**Plasmodium falciparum PF3D7_0710200 (Uncharacterized protein)**

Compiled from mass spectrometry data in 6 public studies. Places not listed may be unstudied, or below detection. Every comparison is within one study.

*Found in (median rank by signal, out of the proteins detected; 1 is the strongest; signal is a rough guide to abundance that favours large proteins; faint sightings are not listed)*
asexual blood stage (Plasmodium falciparum with Homo sapiens) | #950 of 5900 (1 study)
cultured cells | #2000 of 3800 (2 studies, 1200 to 2800)
cultured cells (Plasmodium falciparum with Homo sapiens) | #1700 of 2600 (1 study)
gametocytes | #2300 of 4300 (1 study)

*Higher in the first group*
Plasmodium falciparum gametocytes in cultured human red blood cells; GD1 knockout vs wild type, day 3: 1.8-fold (n=5)

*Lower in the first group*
Plasmodium falciparum IGP2 gametocytes in cultured human red blood cells; DPL deletion vs wild type, day 6: 1.6-fold (n=4)
Plasmodium falciparum IGP2 gametocytes in cultured human red blood cells; DPL deletion vs wild type, day 9: 2.1-fold (n=4)
Plasmodium falciparum IGP2 gametocytes in cultured human red blood cells; DPL deletion vs wild type, day 12: 2.6-fold (n=4)

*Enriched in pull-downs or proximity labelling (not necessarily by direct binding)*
GFP-trap pull-downs from nuclear extract of mixed-stage asexual Plasmodium falciparum 3D7 parasites; PHD2-GFP pull-down vs control beads: 15-fold (n=4)
GFP-trap pull-downs from nuclear extract of mixed-stage asexual Plasmodium falciparum 3D7 parasites; PF3D7_0306100-GFP pull-down vs control beads: 3.2-fold (n=4)
GFP-trap pull-downs from nuclear extract of mixed-stage asexual Plasmodium falciparum 3D7 parasites; PF3D7_1451200-GFP pull-down vs control beads: 5.5-fold (n=4)
anti-HA pull-downs from nuclear extract of mixed-stage asexual Plasmodium falciparum 3D7 parasites; BDP2-HA pull-down vs control beads: 4.2-fold (n=4)
streptavidin pull-downs from schizont-stage Plasmodium falciparum NF54 parasites cultured in human erythrocytes; PfSAMS-GFP-BirA pull-down vs wild-type NF54 control pull-down: quantified only in PfSAMS BioID (n=3)